## Protein abundance in wild-type mouse hippocampus (rows 1–241 of 5304)

Hippocampi from wild-type mice, littermates of 5xFAD Alzheimer's disease model animals, were lysed in SDS. The proteins were prepared by suspension trapping on a low-cost plasmid DNA micro-spin column, digested with trypsin and measured by data-independent label-free mass spectrometry.

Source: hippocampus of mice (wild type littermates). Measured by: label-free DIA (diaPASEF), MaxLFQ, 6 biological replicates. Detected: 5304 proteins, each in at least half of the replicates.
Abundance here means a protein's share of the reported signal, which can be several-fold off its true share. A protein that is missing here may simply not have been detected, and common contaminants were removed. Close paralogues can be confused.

ATP synthase F(1) complex catalytic subunit beta, mitochondrial (Atp5f1b): 0.72%; Calcium/calmodulin-dependent protein kinase type II subunit beta (Camk2b): 0.69%; 14-3-3 protein zeta/delta (Ywhaz): 0.63%; Guanine nucleotide-binding protein G(o) subunit alpha (Gnao1): 0.62%; ATP synthase F(1) complex subunit alpha, mitochondrial (Atp5f1a): 0.61%; Peptidyl-prolyl cis-trans isomerase A (Ppia): 0.58%; ADP/ATP translocase 1 (Slc25a4): 0.55%; Tubulin alpha-4A chain (Tuba4a): 0.55%; Calcium/calmodulin-dependent protein kinase type II subunit alpha (Camk2a): 0.54%; Sodium/potassium-transporting ATPase subunit beta-1 (Atp1b1): 0.54%.
Tubulin beta-2A chain (Tubb2a): 0.53%; Myelin basic protein (Mbp): 0.53%; Sodium/potassium-transporting ATPase subunit alpha-3 (Atp1a3): 0.52%; Pyruvate kinase PKM (Pkm): 0.51%; Actin, cytoplasmic 1 (Actb/Actg1): 0.5%; Solute carrier family 25 member 3 (Slc25a3): 0.5%; ADP/ATP translocase 2 (Slc25a5): 0.49%; Guanine nucleotide-binding protein G(I)/G(S)/G(T) subunit beta-2 (Gnb2): 0.48%; Cytochrome c oxidase subunit 2 (Mtco2): 0.47%; Creatine kinase B-type (Ckb): 0.47%.
Glyceraldehyde-3-phosphate dehydrogenase (Gapdh): 0.46%; Dynamin-1 (Dnm1): 0.46%; Malate dehydrogenase, mitochondrial (Mdh2): 0.44%; Sodium/potassium-transporting ATPase subunit alpha-2 (Atp1a2): 0.43%; Heat shock cognate 71 kDa protein (Hspa8): 0.42%; Vesicle-fusing ATPase (Nsf): 0.41%; Alpha-enolase (Eno1): 0.41%; Aconitate hydratase, mitochondrial (Aco2): 0.4%; ATP synthase peripheral stalk subunit OSCP, mitochondrial (Atp5po): 0.4%; Creatine kinase U-type, mitochondrial (Ckmt1): 0.39%.
Fructose-bisphosphate aldolase A (Aldoa): 0.39%; Malate dehydrogenase, cytoplasmic (Mdh1): 0.38%; Aspartate aminotransferase, mitochondrial (Got2): 0.37%; Thy-1 membrane glycoprotein (Thy1): 0.37%; Ras-related protein Rab-1A (Rab1a): 0.37%; Glutamine synthetase (Glul): 0.37%; Citrate synthase, mitochondrial (Cs): 0.35%; Clathrin heavy chain 1 (Cltc): 0.35%; Non-selective voltage-gated ion channel VDAC1 (Vdac1): 0.34%; Synaptosomal-associated protein 25 (Snap25): 0.34%.
14-3-3 protein epsilon (Ywhae): 0.34%; Dihydrolipoyllysine-residue acetyltransferase component of pyruvate dehydrogenase complex, mitochondrial (Dlat): 0.33%; Syntaxin-binding protein 1 (Stxbp1): 0.32%; Ras-related protein Rab-3C (Rab3c): 0.32%; Tubulin beta-3 chain (Tubb3): 0.31%; Hexokinase-1 (Hk1): 0.31%; Peroxiredoxin-5, mitochondrial (Prdx5): 0.31%; Cytochrome c oxidase subunit 4 isoform 1, mitochondrial (Cox4i1): 0.3%; Syntaxin-1B (Stx1b): 0.3%; Synaptophysin (Syp): 0.29%.
Ras-related protein Rab-3A (Rab3a): 0.29%; Calmodulin-1 (Calm1/Calm2/Calm3): 0.29%; Excitatory amino acid transporter 2 (Slc1a2): 0.29%; Synapsin-1 (Syn1): 0.29%; ATP synthase F(1) complex subunit gamma, mitochondrial (Atp5f1c): 0.28%; Dihydropyrimidinase-related protein 2 (Dpysl2): 0.28%; Synaptogyrin-3 (Syngr3): 0.28%; 14-3-3 protein gamma (Ywhag): 0.28%; Elongation factor 1-alpha 1 (Eef1a1): 0.28%; Cofilin-1 (Cfl1): 0.28%.
10 kDa heat shock protein, mitochondrial (Hspe1): 0.27%; Ras-related C3 botulinum toxin substrate 1 (Rac1): 0.27%; V-type proton ATPase subunit d 1 (Atp6v0d1): 0.27%; V-type proton ATPase 116 kDa subunit a 1 (Atp6v0a1): 0.27%; ATP synthase F(0) complex subunit g, mitochondrial (Atp5mg): 0.27%; Tubulin beta-4A chain (Tubb4a): 0.27%; Synaptotagmin-1 (Syt1): 0.26%; Cytochrome c oxidase subunit 5A, mitochondrial (Cox5a): 0.26%; Cytochrome b-c1 complex subunit 9 (Uqcr10): 0.26%; Tubulin alpha-1A chain (Tuba1a): 0.26%.
Synapsin-2 (Syn2): 0.25%; ATP synthase peripheral stalk subunit F6, mitochondrial (Atp5pf): 0.24%; Ubiquitin-ribosomal protein eL40 fusion protein (Uba52): 0.24%; Tubulin beta-5 chain (Tubb5): 0.24%; Pyruvate dehydrogenase E1 component subunit alpha, somatic form, mitochondrial (Pdha1): 0.23%; Neuronal membrane glycoprotein M6-a (Gpm6a): 0.23%; ATP synthase F(1) complex subunit delta, mitochondrial (Atp5f1d): 0.23%; Cytochrome b-c1 complex subunit 2, mitochondrial (Uqcrc2): 0.23%; Synaptogyrin-1 (Syngr1): 0.23%; Isocitrate dehydrogenase [NAD] subunit alpha, mitochondrial (Idh3a): 0.23%.
Neuron-specific calcium-binding protein hippocalcin (Hpca): 0.23%; Guanine nucleotide-binding protein G(I)/G(S)/G(O) subunit gamma-2 (Gng2): 0.23%; ATP synthase F(0) complex subunit e, mitochondrial (Atp5me): 0.23%; V-type proton ATPase subunit E 1 (Atp6v1e1): 0.23%; Visinin-like protein 1 (Vsnl1): 0.22%; Cytochrome c oxidase subunit 7A2, mitochondrial (Cox7a2): 0.22%; Cytochrome c oxidase subunit NDUFA4 (Ndufa4): 0.22%; Cytochrome c oxidase subunit 6C (Cox6c): 0.22%; 2',3'-cyclic-nucleotide 3'-phosphodiesterase (Cnp): 0.22%; Histone H4 (H4c1): 0.22%.
NADH dehydrogenase [ubiquinone] 1 alpha subcomplex subunit 13 (Ndufa13): 0.21%; Copine-6 (Cpne6): 0.21%; Non-selective voltage-gated ion channel VDAC2 (Vdac2): 0.21%; Neuronal membrane glycoprotein M6-b (Gpm6b): 0.21%; Cytochrome c oxidase subunit 5B, mitochondrial (Cox5b): 0.21%; Sodium/potassium-transporting ATPase subunit alpha-1 (Atp1a1): 0.21%; Plasma membrane calcium-transporting ATPase 1 (Atp2b1): 0.21%; Mitochondrial glutamate carrier 1 (Slc25a22): 0.21%; Phosphatidylethanolamine-binding protein 1 (Pebp1): 0.2%; V-type proton ATPase catalytic subunit A (Atp6v1a): 0.2%.
Dihydrolipoyllysine-residue succinyltransferase component of 2-oxoglutarate dehydrogenase complex, mitochondrial (Dlst): 0.2%; Cytochrome b-c1 complex subunit 1, mitochondrial (Uqcrc1): 0.2%; Spectrin alpha chain, non-erythrocytic 1 (Sptan1): 0.2%; AP-2 complex subunit sigma (Ap2s1): 0.2%; Electrogenic aspartate/glutamate antiporter SLC25A12, mitochondrial (Slc25a12): 0.2%; Endophilin-A1 (Sh3gl2): 0.19%; Mitochondrial 2-oxoglutarate/malate carrier protein (Slc25a11): 0.19%; ADP-ribosylation factor 5 (Arf5): 0.19%; Heat shock protein 75 kDa, mitochondrial (Trap1): 0.19%; ATP synthase F(1) complex subunit epsilon, mitochondrial (Atp5f1e): 0.19%.
Mitochondrial glutamate carrier 2 (Slc25a18): 0.18%; Contactin-1 (Cntn1): 0.18%; Protein phosphatase 3 catalytic subunit alpha (Ppp3ca): 0.18%; Vesicle-associated membrane protein 2 (Vamp2): 0.18%; ATP synthase peripheral stalk subunit b, mitochondrial (Atp5pb): 0.17%; Actin-related protein 2/3 complex subunit 4 (Arpc4): 0.17%; Neural cell adhesion molecule 1 (Ncam1): 0.17%; Limbic system-associated membrane protein (Lsamp): 0.17%; Heat shock protein HSP 90-beta (Hsp90ab1): 0.17%; V-type proton ATPase subunit B, brain isoform (Atp6v1b2): 0.17%.
Glutathione S-transferase Mu 1 (Gstm1): 0.17%; Non-selective voltage-gated ion channel VDAC3 (Vdac3): 0.17%; 14-3-3 protein beta/alpha (Ywhab): 0.17%; Rab GDP dissociation inhibitor alpha (Gdi1): 0.16%; Nicastrin (Ncstn): 0.16%; Microtubule-associated protein 6 (Map6): 0.16%; Cell cycle exit and neuronal differentiation protein 1 (Cend1): 0.16%; Neurotrimin (Ntm): 0.16%; F-actin-capping protein subunit beta (Capzb): 0.16%; Guanine nucleotide-binding protein G(q) subunit alpha (Gnaq): 0.16%.
L-lactate dehydrogenase B chain (Ldhb): 0.16%; Phosphoglycerate kinase 1 (Pgk1): 0.16%; Histone H2B type 1-F/J/L (H2bc7/H2bc14/H2bc3/…): 0.16%; Alpha-synuclein (Snca): 0.16%; Brain acid soluble protein 1 (Basp1): 0.15%; Cytochrome c oxidase subunit 7C, mitochondrial (Cox7c): 0.15%; NADH-ubiquinone oxidoreductase 75 kDa subunit, mitochondrial (Ndufs1): 0.15%; GLOBIN domain-containing protein (Hbb-bs): 0.15%; Glutamate dehydrogenase 1, mitochondrial (Glud1): 0.15%; AP-2 complex subunit mu (Ap2m1): 0.15%.
S-adenosylhomocysteine hydrolase-like protein 1 (Ahcyl1): 0.15%; NADH dehydrogenase [ubiquinone] flavoprotein 2, mitochondrial (Ndufv2): 0.15%; Tubulin alpha-8 chain (Tuba8): 0.15%; Septin-7 (Septin7): 0.15%; Histone H2A.Z (H2az1/H2az2): 0.15%; Pyruvate dehydrogenase E1 component subunit beta, mitochondrial (Pdhb): 0.15%; Beta-soluble NSF attachment protein (Napb): 0.15%; Ubiquitin carboxyl-terminal hydrolase isozyme L1 (Uchl1): 0.15%; Sideroflexin-3 (Sfxn3): 0.14%; Sodium/potassium-transporting ATPase subunit beta-2 (Atp1b2): 0.14%.
Gamma-enolase (Eno2): 0.14%; Clathrin light chain A (Clta): 0.14%; ATP synthase F(0) complex subunit f, mitochondrial (Atp5mf): 0.14%; Succinate dehydrogenase [ubiquinone] iron-sulfur subunit, mitochondrial (Sdhb): 0.14%; Cytochrome c, somatic (Cycs): 0.14%; 60 kDa heat shock protein, mitochondrial (Hspd1): 0.14%; Protein kinase C gamma type (Prkcg): 0.14%; Guanine nucleotide-binding protein G(i) subunit alpha-2 (Gnai2): 0.14%; Amino acid transporter heavy chain SLC3A2 (Slc3a2): 0.13%; Peptidyl-prolyl cis-trans isomerase FKBP1A (Fkbp1a): 0.13%.
Macrophage migration inhibitory factor (Mif): 0.13%; AP-2 complex subunit alpha-1 (Ap2a1): 0.13%; NADH dehydrogenase [ubiquinone] flavoprotein 1, mitochondrial (Ndufv1): 0.13%; NADH dehydrogenase [ubiquinone] 1 alpha subcomplex subunit 8 (Ndufa8): 0.13%; Acetyl-CoA acetyltransferase, mitochondrial (Acat1): 0.13%; Superoxide dismutase [Mn], mitochondrial (Sod2): 0.13%; Actin-related protein 2 (Actr2): 0.13%; Vesicular glutamate transporter 1 (Slc17a7): 0.13%; Complexin-1 (Cplx1): 0.12%; Sodium- and chloride-dependent GABA transporter 3 (Slc6a11): 0.12%.
NADH dehydrogenase [ubiquinone] 1 beta subcomplex subunit 3 (Ndufb3): 0.12%; NADH dehydrogenase [ubiquinone] 1 beta subcomplex subunit 6 (Ndufb6): 0.12%; L-lactate dehydrogenase A chain (Ldha): 0.12%; Glycerol-3-phosphate dehydrogenase, mitochondrial (Gpd2): 0.12%; Ras/Rap GTPase-activating protein SynGAP (Syngap1): 0.12%; Cytochrome c1, heme protein, mitochondrial (Cyc1): 0.12%; 2-oxoglutarate dehydrogenase complex component E1 (Ogdh): 0.12%; 14-3-3 protein eta (Ywhah): 0.12%; Microtubule-associated protein tau (Mapt): 0.12%; NADH dehydrogenase [ubiquinone] 1 beta subcomplex subunit 11, mitochondrial (Ndufb11): 0.11%.
Cytochrome b-c1 complex subunit Rieske, mitochondrial (Uqcrfs1): 0.11%; Myelin-oligodendrocyte glycoprotein (Mog): 0.11%; Ras-related protein Rap-1b (Rap1b): 0.11%; CaM kinase-like vesicle-associated protein (Camkv): 0.11%; Protein NipSnap homolog 1 (Nipsnap1): 0.11%; Triosephosphate isomerase (Tpi1): 0.11%; Stress-70 protein, mitochondrial (Hspa9): 0.11%; Guanine nucleotide-binding protein G(I)/G(S)/G(T) subunit beta-1 (Gnb1): 0.11%; NADH dehydrogenase [ubiquinone] 1 beta subcomplex subunit 10 (Ndufb10): 0.11%; NADH dehydrogenase [ubiquinone] 1 alpha subcomplex subunit 10, mitochondrial (Ndufa10): 0.11%.
Aspartate aminotransferase, cytoplasmic (Got1): 0.11%; Actin-related protein 2/3 complex subunit 3 (Arpc3): 0.11%; AP-2 complex subunit beta (Ap2b1): 0.11%; F-actin-capping protein subunit alpha-2 (Capza2): 0.11%; Myelin proteolipid protein (Plp1): 0.11%; Neurofilament medium polypeptide (Nefm): 0.11%; Glucose-6-phosphate isomerase (Gpi): 0.11%; Spectrin beta chain, non-erythrocytic 1 (Sptbn1): 0.11%; Elongation factor 1-alpha 2 (Eef1a2): 0.11%; Peroxiredoxin-6 (Prdx6): 0.11%.
NADH dehydrogenase [ubiquinone] iron-sulfur protein 3, mitochondrial (Ndufs3): 0.11%; NADH dehydrogenase [ubiquinone] 1 beta subcomplex subunit 5, mitochondrial (Ndufb5): 0.11%; Clathrin coat assembly protein AP180 (Snap91): 0.11%; Guanine nucleotide-binding protein G(i) subunit alpha-1 (Gnai1): 0.11%; Tubulin polymerization-promoting protein (Tppp): 0.1%; Cell adhesion molecule 3 (Cadm3): 0.1%; Paralemmin-1 (Palm): 0.1%; Fumarate hydratase, mitochondrial (Fh): 0.1%; NADH dehydrogenase [ubiquinone] 1 beta subcomplex subunit 8, mitochondrial (Ndufb8): 0.1%; Septin-5 (Septin5): 0.1%.
Isocitrate dehydrogenase (Idh3b): 0.1%; Dihydrolipoyl dehydrogenase, mitochondrial (Dld): 0.1%; Protein NDRG2 (Ndrg2): 0.1%; Excitatory amino acid transporter 1 (Slc1a3): 0.1%; Elongation factor Tu, mitochondrial (Tufm): 0.1%; Amphiphysin (Amph): 0.1%; Neuronal-specific septin-3 (Septin3): 0.099%; A-type potassium channel modulatory protein DPP6 (Dpp6): 0.099%; Guanine nucleotide-binding protein subunit alpha-13 (Gna13): 0.099%; Guanine nucleotide-binding protein G(I)/G(S)/G(O) subunit gamma-3 (Gng3): 0.098%.
Proline-rich transmembrane protein 2 (Prrt2): 0.098%; Succinyl-CoA:3-ketoacid coenzyme A transferase 1, mitochondrial (Oxct1): 0.098%; Prohibitin 1 (Phb1): 0.098%; Cytochrome c oxidase subunit 6B1 (Cox6b1): 0.098%; Oligodendrocyte-myelin glycoprotein (Omg): 0.098%; Prohibitin-2 (Phb2): 0.097%; ATP synthase peripheral stalk subunit d, mitochondrial (Atp5pd): 0.097%; Sodium/calcium exchanger 2 (Slc8a2): 0.097%; Acyl-coenzyme A thioesterase 13 (Acot13): 0.096%; Cytochrome b-c1 complex subunit 7 (Uqcrb): 0.095%.
Microtubule-associated protein 1A (Map1a): 0.093%; ATP synthase F(0) complex subunit 8 (Mtatp8): 0.092%; Endoplasmic reticulum chaperone BiP (Hspa5): 0.092%; ADP-ribosylation factor 2 (Arf2): 0.092%; 4-aminobutyrate aminotransferase, mitochondrial (Abat): 0.092%; Fructose-bisphosphate aldolase C (Aldoc): 0.092%; Neuromodulin (Gap43): 0.091%; Neuroplastin (Nptn): 0.091%; Protein kinase C and casein kinase substrate in neurons protein 1 (Pacsin1): 0.091%; Cell adhesion molecule 2 (Cadm2): 0.09%.
Ras-related protein Ral-A (Rala): 0.09%.

The most abundant proteins are typical of brain tissue: mitochondrial ATP synthase subunits and carriers, the neuronal kinases CaMKII alpha and beta, Go alpha, the neuronal sodium pump subunit Atp1a3, and synaptic vesicle machinery such as Snap25, syntaxin-1B, Stxbp1 and synaptophysin. Glial proteins also rank high, including the astrocytic Glul and Atp1a2 and the oligodendrocyte myelin basic protein. Values are each protein's share of the total protein signal, not absolute amounts.